# Structural maintenance of chromosomes protein (SMC3), Sus scrofa

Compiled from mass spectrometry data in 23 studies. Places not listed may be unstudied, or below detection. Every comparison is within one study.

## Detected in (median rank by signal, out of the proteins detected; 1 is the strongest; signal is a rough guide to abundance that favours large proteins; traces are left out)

• granulosa cells [#170 of 3700 (2 studies, 77 to 250)]
• endometrium [#220 of 5100 (1 study)]
• liver [#490 of 5600 (1 study)]
• anterior pituitary cells [#580 of 6400 (1 study)]
• peripheral blood mononuclear cells [#470 of 2800 (1 study)]
• airway leukocytes [#540 of 2400 (1 study)]
• ileum [#840 of 3300 (1 study)]
• lung lower lobe [#910 of 3200 (1 study)]
• pituitary gland [#1300 of 6400 (1 study)]
• lung [#1100 of 4200 (2 studies, 570 to 1700)]
• lung upper lobe [#950 of 2900 (1 study)]
• pancreatic ductal organoids [#1700 of 8300 (1 study)]
• jejunum [#1200 of 3500 (1 study)]
• duodenum [#1200 of 3500 (1 study)]
• right ventricle [#1500 of 5000 (1 study)]
• right atrium [#1500 of 5200 (1 study)]
• proximal colon [#1300 of 3500 (1 study)]
• left atrium [#1600 of 5200 (1 study)]
• left ventricle [#1600 of 5000 (1 study)]
• small intestine submucosa [#820 of 1300 (1 study)]
• kidney [#1300 of 3300 (1 study)]
• IPEC-J2 cells (Sus scrofa with Salmonella enterica) [#1100 of 2100 (1 study)]
• glomerulus [#920 of 1400 (1 study)]
• lung [#1700 of 4600 (1 study)]
• IPEC-J2 cells [#1200 of 2000 (1 study)]
• stomach fundus [#1300 of 2400 (1 study)]
• stomach pylorus [#1500 of 3000 (1 study)]
• pancreas [#2200 of 6500 (2 studies, 2100 to 2300)]
• longissimus dorsi muscle [#2000 of 5100 (1 study)]
• cecum [#1700 of 3500 (1 study)]
• distal colon [#1700 of 3200 (1 study)]
• breast [#1400 of 2200 (1 study)]
• cerebral cortex [#2700 of 4600 (1 study)]

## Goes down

• 6 months vs 0 months old, large-body Lijiang pigs, in longissimus dorsi muscle of large-body Lijiang pigs: 2.2x (n=3)
• 6 months vs 0 months old, small-body Lijiang pigs, in longissimus dorsi muscle of small-body Lijiang pigs: 1.9x (n=3)